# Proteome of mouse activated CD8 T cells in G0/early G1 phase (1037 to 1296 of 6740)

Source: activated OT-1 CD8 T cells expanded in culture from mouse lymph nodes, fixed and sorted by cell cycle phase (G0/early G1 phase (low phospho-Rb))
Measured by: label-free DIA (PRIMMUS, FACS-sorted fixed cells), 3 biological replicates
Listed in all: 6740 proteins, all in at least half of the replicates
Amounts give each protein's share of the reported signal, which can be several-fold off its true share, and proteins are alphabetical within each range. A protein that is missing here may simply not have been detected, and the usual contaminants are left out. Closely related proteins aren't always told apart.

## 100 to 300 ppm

| Gene name | Accession | Protein |
| --- | --- | --- |
| Abi1 | Q8CBW3 | Abl interactor 1 |
| Aco1 | P28271 | Cytoplasmic aconitate hydratase |
| Add3 | Q9QYB5 | Gamma-adducin |
| Adrm1 | Q9JKV1 | Proteasomal ubiquitin receptor ADRM1 |
| Aldh9a1 | Q9JLJ2 | 4-trimethylaminobutyraldehyde dehydrogenase |
| Ap2a2 | P17427 | AP-2 complex subunit alpha-2 |
| Arf6 | P62331 | ADP-ribosylation factor 6 |
| Arhgap25 | Q8BYW1 | Rho GTPase-activating protein 25 |
| Atf1 | P81269 | Cyclic AMP-dependent transcription factor ATF-1 |
| Atp5pf | P97450 | ATP synthase peripheral stalk subunit F6, mitochondrial |
| Atp6v1a | P50516 | V-type proton ATPase catalytic subunit A |
| B4galnt1 | Q09200 | Beta-1,4 N-acetylgalactosaminyltransferase 1 |
| Bag6 | Q9Z1R2 | Large proline-rich protein BAG6 |
| Brix1 | Q9DCA5 | Ribosome biogenesis protein BRX1 homolog |
| Capn2 | O08529 | Calpain-2 catalytic subunit |
| Cat | P24270 | Catalase |
| Cbx1 | P83917 | Chromobox protein homolog 1 |
| Cd47 | Q61735 | Leukocyte surface antigen CD47 |
| Cdk11b | P24788 | Cyclin-dependent kinase 11B |
| Cdk6 | Q64261 | Cyclin-dependent kinase 6 |
| Cdkn2a | Q64364 | Tumor suppressor ARF |
| Cherp | Q8CGZ0 | Calcium homeostasis endoplasmic reticulum protein |
| Ckap5 | A2AGT5 | Cytoskeleton-associated protein 5 |
| Cmpk1 | Q9DBP5 | UMP-CMP kinase |
| Cox7a2 | P48771 | Cytochrome c oxidase subunit 7A2, mitochondrial |
| Csnk2a1 | Q60737 | Casein kinase II subunit alpha |
| Ctbp1 | O88712 | C-terminal-binding protein 1 |
| Ctps2 | P70303 | CTP synthase 2 |
| Cyb5b | Q9CQX2 | Cytochrome b5 type B |
| D8Ertd738e | Q8R1F0 | Leydig cell tumor 10 kDa protein homolog |
| Ddx27 | Q921N6 | Probable ATP-dependent RNA helicase DDX27 |
| Ddx47 | Q9CWX9 | Probable ATP-dependent RNA helicase DDX47 |
| Dnajc9 | Q91WN1 | DnaJ homolog subfamily C member 9 |
| Dnm1 | P39053 | Dynamin-1 |
| Dnttip2 | Q8R2M2 | Deoxynucleotidyltransferase terminal-interacting protein 2 |
| Dock8 | Q8C147 | Dedicator of cytokinesis protein 8 |
| Drg2 | Q9QXB9 | Developmentally-regulated GTP-binding protein 2 |
| Ehd1 | Q9WVK4 | EH domain-containing protein 1 |
| Eif2b2 | Q99LD9 | Translation initiation factor eIF2B subunit beta |
| Eif4e | P63073 | Eukaryotic translation initiation factor 4E |
| Eif5b | Q05D44 | Eukaryotic translation initiation factor 5B |
| Emg1 | O35130 | Ribosomal RNA small subunit methyltransferase NEP1 |
| Eny2 | Q9JIX0 | Transcription and mRNA export factor ENY2 |
| Gcn1 | E9PVA8 | Stalled ribosome sensor GCN1 |
| Get3 | O54984 | ATPase GET3 |
| Glrx | Q9QUH0 | Glutaredoxin-1 |
| Gmfb | Q9CQI3 | Glia maturation factor beta |
| Gmfg | Q9ERL7 | Glia maturation factor gamma |
| Gnas | Q6R0H7 | Guanine nucleotide-binding protein G(s) subunit alpha isoforms XLas |
| Gnl3 | Q8CI11 | Guanine nucleotide-binding protein-like 3 |
| Got1 | P05201 | Aspartate aminotransferase, cytoplasmic |
| Grhpr | Q91Z53 | Glyoxylate reductase/hydroxypyruvate reductase |
| Grpel1 | Q99LP6 | GrpE protein homolog 1, mitochondrial |
| Gsto1 | O09131 | Glutathione S-transferase omega-1 |
| Hsd17b10 | O08756 | 3-hydroxyacyl-CoA dehydrogenase type-2 |
| Imp4 | Q8VHZ7 | U3 small nucleolar ribonucleoprotein protein IMP4 |
| Iqgap2 | Q3UQ44 | Ras GTPase-activating-like protein IQGAP2 |
| Itgb1 | P09055 | Integrin beta-1 |
| Jak3 | Q62137 | Tyrosine-protein kinase JAK3 |
| Kif5b | Q61768 | Kinesin-1 heavy chain |
| Lonp1 | Q8CGK3 | Lon protease homolog, mitochondrial |
| Lrrc47 | Q505F5 | Leucine-rich repeat-containing protein 47 |
| Lsm3 | P62311 | U6 snRNA-associated Sm-like protein LSm3 |
| Lypla1 | P97823 | Acyl-protein thioesterase 1 |
| Map1b | P14873 | Microtubule-associated protein 1B |
| Map1s | Q8C052 | Microtubule-associated protein 1S |
| Mri1 | Q9CQT1 | Methylthioribose-1-phosphate isomerase |
| Msh2 | P43247 | DNA mismatch repair protein Msh2 |
| Ncapd2 | Q8K2Z4 | Condensin complex subunit 1 |
| Ndufs3 | Q9DCT2 | NADH dehydrogenase [ubiquinone] iron-sulfur protein 3, mitochondrial |
| Nedd8 | P29595 | Ubiquitin-like protein NEDD8 |
| Nek7 | Q9ES74 | Serine/threonine-protein kinase Nek7 |
| Nsf | P46460 | Vesicle-fusing ATPase |
| Oas3 | Q8VI93 | 2'-5'-oligoadenylate synthase 3 |
| Oga | Q9EQQ9 | Protein O-GlcNAcase |
| Ogdh | Q60597 | 2-oxoglutarate dehydrogenase complex component E1 |
| Oxsr1 | Q6P9R2 | Serine/threonine-protein kinase OSR1 |
| Pabpn1 | Q8CCS6 | Polyadenylate-binding protein 2 |
| Pc | Q05920 | Pyruvate carboxylase, mitochondrial |
| Pds5a | Q6A026 | Sister chromatid cohesion protein PDS5 homolog A |
| Pin1 | Q9QUR7 | Peptidyl-prolyl cis-trans isomerase NIMA-interacting 1 |
| Pitpna | P53810 | Phosphatidylinositol transfer protein alpha isoform |
| Por | P37040 | NADPH--cytochrome P450 reductase |
| Ppm1g | Q61074 | Protein phosphatase 1G |
| Ppp6c | Q9CQR6 | Serine/threonine-protein phosphatase 6 catalytic subunit |
| Psmd5 | Q8BJY1 | 26S proteasome non-ATPase regulatory subunit 5 |
| Psph | Q99LS3 | Phosphoserine phosphatase |
| Ptbp3 | Q8BHD7 | Polypyrimidine tract-binding protein 3 |
| Pum3 | Q8BKS9 | Pumilio homolog 3 |
| Pyhin1 | Q8BV49 | Pyrin and HIN domain-containing protein 1 |
| Rab18 | P35293 | Ras-related protein Rab-18 |
| Rbm17 | Q8JZX4 | Splicing factor 45 |
| Rdx | P26043 | Radixin |
| Rfc5 | Q9D0F6 | Replication factor C subunit 5 |
| Rrp12 | Q6P5B0 | RRP12-like protein |
| Rrp9 | Q91WM3 | U3 small nucleolar RNA-interacting protein 2 |
| Sash3 | Q8K352 | SAM and SH3 domain-containing protein 3 |
| Sbds | P70122 | Ribosome maturation protein SBDS |
| Smarcc1 | P97496 | SWI/SNF complex subunit SMARCC1 |
| Son | Q9QX47 | Protein SON |
| Spcs1 | Q9D958 | Signal peptidase complex subunit 1 |
| Sptan1 | P16546 | Spectrin alpha chain, non-erythrocytic 1 |
| Sptbn1 | Q62261 | Spectrin beta chain, non-erythrocytic 1 |
| Srrm1 | Q52KI8 | Serine/arginine repetitive matrix protein 1 |
| Stat3 | P42227 | Signal transducer and activator of transcription 3 |
| Stk17b | Q8BG48 | Serine/threonine-protein kinase 17B |
| Stoml2 | Q99JB2 | Stomatin-like protein 2, mitochondrial |
| Sucla2 | Q9Z2I9 | Succinate--CoA ligase [ADP-forming] subunit beta, mitochondrial |
| Sugt1 | Q9CX34 | Protein SGT1 homolog |
| Tbc1d8b | A3KGB4 | TBC1 domain family member 8B |
| Tmem14c | Q9CQN6 | Transmembrane protein 14C |
| Tmem33 | Q9CR67 | Transmembrane protein 33 |
| Tmem43 | Q9DBS1 | Transmembrane protein 43 |
| Tomm5 | B1AXP6 | Mitochondrial import receptor subunit TOM5 homolog |
| Tpm1 | P58771 | Tropomyosin alpha-1 chain |
| Trmt112 | Q9DCG9 | Multifunctional methyltransferase subunit TRM112-like protein |
| Tsn | Q62348 | Translin |
| Twf2 | Q9Z0P5 | Twinfilin-2 |
| Txndc17 | Q9CQM5 | Thioredoxin domain-containing protein 17 |
| Ube2k | P61087 | Ubiquitin-conjugating enzyme E2 K |
| Wasf2 | Q8BH43 | Actin-binding protein WASF2 |
| Zc3hav1 | Q3UPF5 | Zinc finger CCCH-type antiviral protein 1 |

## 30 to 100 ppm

| Gene name | Accession | Description |
| --- | --- | --- |
| Acads | Q07417 | Short-chain specific acyl-CoA dehydrogenase, mitochondrial |
| Acat2 | Q8CAY6 | Acetyl-CoA acetyltransferase, cytosolic |
| Actr1a | P61164 | Alpha-centractin |
| Ap1m1 | P35585 | AP-1 complex subunit mu-1 |
| Ap2a1 | P17426 | AP-2 complex subunit alpha-1 |
| Arhgef2 | Q60875 | Rho guanine nucleotide exchange factor 2 |
| Atp2a3 | Q64518 | Sarcoplasmic/endoplasmic reticulum calcium ATPase 3 |
| Atp5f1e | P56382 | ATP synthase F(1) complex subunit epsilon, mitochondrial |
| Atp6v1b2 | P62814 | V-type proton ATPase subunit B, brain isoform |
| Atxn10 | P28658 | Ataxin-10 |
| Bax | Q07813 | Apoptosis regulator BAX |
| Bcas2 | Q9D287 | Pre-mRNA-splicing factor SPF27 |
| Bcl2 | P10417 | Apoptosis regulator Bcl-2 |
| Bdh1 | Q80XN0 | D-beta-hydroxybutyrate dehydrogenase, mitochondrial |
| Bin1 | O08539 | Myc box-dependent-interacting protein 1 |
| Bola2 | Q8BGS2 | BolA-like protein 2 |
| Bop1 | P97452 | Ribosome biogenesis protein BOP1 |
| Capns1 | O88456 | Calpain small subunit 1 |
| Casp3 | P70677 | Caspase-3 |
| Casp8 | O89110 | Caspase-8 |
| Cbl | P22682 | E3 ubiquitin-protein ligase CBL |
| Ccar1 | Q8CH18 | Cell division cycle and apoptosis regulator protein 1 |
| Cdk2 | P97377 | Cyclin-dependent kinase 2 |
| Celf1 | P28659 | CUGBP Elav-like family member 1 |
| Cggbp1 | Q8BHG9 | CGG triplet repeat-binding protein 1 |
| Clint1 | Q99KN9 | Clathrin interactor 1 |
| Col6a2 | Q02788 | Collagen alpha-2(VI) chain |
| Cops4 | O88544 | COP9 signalosome complex subunit 4 |
| Cpne1 | Q8C166 | Copine-1 |
| Cstf3 | Q99LI7 | Cleavage stimulation factor subunit 3 |
| Ddx19a | Q61655 | ATP-dependent RNA helicase DDX19A |
| Ddx24 | Q9ESV0 | ATP-dependent RNA helicase DDX24 |
| Dis3 | Q9CSH3 | Exosome complex exonuclease RRP44 |
| Dnm1l | Q8K1M6 | Dynamin-1-like protein |
| Dnm3 | Q8BZ98 | Dynamin-3 |
| Dst | Q91ZU6 | Dystonin |
| Dync1li1 | Q8R1Q8 | Cytoplasmic dynein 1 light intermediate chain 1 |
| Eci1 | P42125 | Enoyl-CoA delta isomerase 1, mitochondrial |
| Eif3m | Q99JX4 | Eukaryotic translation initiation factor 3 subunit M |
| Emb | P21995 | Embigin |
| Ergic1 | Q9DC16 | Endoplasmic reticulum-Golgi intermediate compartment protein 1 |
| Exosc5 | Q9CRA8 | Exosome complex component RRP46 |
| Exosc8 | Q9D753 | Exosome complex component RRP43 |
| Fam162a | Q9D6U8 | Protein FAM162A |
| Flii | Q9JJ28 | Protein flightless-1 homolog |
| Flnb | Q80X90 | Filamin-B |
| Ftsj3 | Q9DBE9 | pre-rRNA 2'-O-ribose RNA methyltransferase FTSJ3 |
| Gatad2a | Q8CHY6 | Transcriptional repressor p66 alpha |
| Gbp6 | A0A0G2JDV3 | Guanylate-binding protein 6 |
| Gfpt1 | P47856 | Glutamine--fructose-6-phosphate aminotransferase [isomerizing] 1 |
| Gng5 | Q80SZ7 | Guanine nucleotide-binding protein G(I)/G(S)/G(O) subunit gamma-5 |
| Gsr | P47791 | Glutathione reductase, mitochondrial |
| Gtf2i | Q9ESZ8 | General transcription factor II-I |
| H2bc21 | Q64524 | Histone H2B type 2-E |
| H3-5 | P02301 | Histone H3.3C |
| Hck | P08103 | Tyrosine-protein kinase HCK |
| Hip1 | Q8VD75 | Huntingtin-interacting protein 1 |
| Igf2r | Q07113 | Cation-independent mannose-6-phosphate receptor |
| Inpp5d | Q9ES52 | Phosphatidylinositol 3,4,5-trisphosphate 5-phosphatase 1 |
| Ints1 | Q6P4S8 | Integrator complex subunit 1 |
| Kcnab2 | P62482 | Voltage-gated potassium channel subunit beta-2 |
| Laptm5 | Q61168 | Lysosomal-associated transmembrane protein 5 |
| Larp4 | Q8BWW4 | La-related protein 4 |
| Lat | O54957 | Linker for activation of T-cells family member 1 |
| Leo1 | Q5XJE5 | RNA polymerase-associated protein LEO1 |
| Luc7l3 | Q5SUF2 | Luc7-like protein 3 |
| Mapk14 | P47811 | Mitogen-activated protein kinase 14 |
| Mbd2 | Q9Z2E1 | Methyl-CpG-binding domain protein 2 |
| Me2 | Q99KE1 | NAD-dependent malic enzyme, mitochondrial |
| Metap2 | O08663 | Methionine aminopeptidase 2 |
| Mthfd2 | P18155 | Bifunctional methylenetetrahydrofolate dehydrogenase/cyclohydrolase, mitochondrial |
| Myg1 | Q9JK81 | MYG1 exonuclease |
| Naxe | Q8K4Z3 | NAD(P)H-hydrate epimerase |
| Nmi | O35309 | N-myc-interactor |
| Nsfl1c | Q9CZ44 | NSFL1 cofactor p47 |
| Nucks1 | Q80XU3 | Nuclear ubiquitous casein and cyclin-dependent kinase substrate 1 |
| Nup133 | Q8R0G9 | Nuclear pore complex protein Nup133 |
| Nvl | Q9DBY8 | Nuclear valosin-containing protein-like |
| Pacsin2 | Q9WVE8 | Protein kinase C and casein kinase substrate in neurons protein 2 |
| Pcnp | Q6P8I4 | PEST proteolytic signal-containing nuclear protein |
| Pgp | Q8CHP8 | Glycerol-3-phosphate phosphatase |
| Pgrmc1 | O55022 | Membrane-associated progesterone receptor component 1 |
| Pmm2 | Q9Z2M7 | Phosphomannomutase 2 |
| Pnn | O35691 | Pinin |
| Polr1c | P52432 | DNA-directed RNA polymerases I and III subunit RPAC1 |
| Ppa1 | Q9D819 | Inorganic pyrophosphatase |
| Ppp1r18 | Q8BQ30 | Phostensin |
| Ppp2r2a | Q6P1F6 | Serine/threonine-protein phosphatase 2A 55 kDa regulatory subunit B alpha isoform |
| Prdx3 | P20108 | Thioredoxin-dependent peroxide reductase, mitochondrial |
| Prdx5 | P99029 | Peroxiredoxin-5, mitochondrial |
| Prpf31 | Q8CCF0 | U4/U6 small nuclear ribonucleoprotein Prp31 |
| Prpf40a | Q9R1C7 | Pre-mRNA-processing factor 40 homolog A |
| Prpf6 | Q91YR7 | Pre-mRNA-processing factor 6 |
| Prpsap2 | Q8R574 | Phosphoribosyl pyrophosphate synthase-associated protein 2 |
| Pstpip1 | P97814 | Proline-serine-threonine phosphatase-interacting protein 1 |
| Rad21 | Q61550 | Double-strand-break repair protein rad21 homolog |
| Rasal3 | Q8C2K5 | RAS protein activator like-3 |
| Rassf5 | Q5EBH1 | Ras association domain-containing protein 5 |
| Rbm10 | Q99KG3 | RNA-binding protein 10 |
| Rfc3 | Q8R323 | Replication factor C subunit 3 |
| Rfc4 | Q99J62 | Replication factor C subunit 4 |
| Rnmt | Q9D0L8 | mRNA cap guanine-N(7) methyltransferase |
| Rnpep | Q8VCT3 | Aminopeptidase B |
| Rpf2 | Q9JJ80 | Ribosome production factor 2 homolog |
| Rrbp1 | Q99PL5 | Ribosome-binding protein 1 |
| Runx3 | Q64131 | Runt-related transcription factor 3 |
| S100a13 | P97352 | Protein S100-A13 |
| Sec23ip | Q6NZC7 | SEC23-interacting protein |
| Sf3b4 | Q8QZY9 | Splicing factor 3B subunit 4 |
| Snap23 | O09044 | Synaptosomal-associated protein 23 |
| Snw1 | Q9CSN1 | SNW domain-containing protein 1 |
| Snx2 | Q9CWK8 | Sorting nexin-2 |
| Snx3 | O70492 | Sorting nexin-3 |
| Snx5 | Q9D8U8 | Sorting nexin-5 |
| Sod2 | P09671 | Superoxide dismutase [Mn], mitochondrial |
| Sp110 | Q8BVK9 | Sp110 nuclear body protein |
| Srp14 | P16254 | Signal recognition particle 14 kDa protein |
| Srsf9 | Q9D0B0 | Serine/arginine-rich splicing factor 9 |
| Suclg1 | Q9WUM5 | Succinate--CoA ligase [ADP/GDP-forming] subunit alpha, mitochondrial |
| Synpo2l | Q8BWB1 | Synaptopodin 2-like protein |
| Tbc1d10c | Q8C9V1 | Carabin |
| Tmod3 | Q9JHJ0 | Tropomodulin-3 |
| Tmx3 | Q8BXZ1 | Protein disulfide-isomerase TMX3 |
| Top2b | Q64511 | DNA topoisomerase 2-beta |
| Ubl5 | Q9EPV8 | Ubiquitin-like protein 5 |
| Ubr4 | A2AN08 | E3 ubiquitin-protein ligase UBR4 |
| Uhrf1 | Q8VDF2 | E3 ubiquitin-protein ligase UHRF1 |
| Uqcr10 | Q8R1I1 | Cytochrome b-c1 complex subunit 9 |
| Uqcrb | Q9D855 | Cytochrome b-c1 complex subunit 7 |
| Uso1 | Q9Z1Z0 | General vesicular transport factor p115 |
| Usp15 | Q8R5H1 | Ubiquitin carboxyl-terminal hydrolase 15 |
| Usp7 | Q6A4J8 | Ubiquitin carboxyl-terminal hydrolase 7 |
| Vamp8 | O70404 | Vesicle-associated membrane protein 8 |
| Vbp1 | P61759 | Prefoldin subunit 3 |
| Vps29 | Q9QZ88 | Vacuolar protein sorting-associated protein 29 |
| Vps36 | Q91XD6 | Vacuolar protein-sorting-associated protein 36 |
| Wdr46 | Q9Z0H1 | WD repeat-containing protein 46 |
| Wdr77 | Q99J09 | Methylosome protein WDR77 |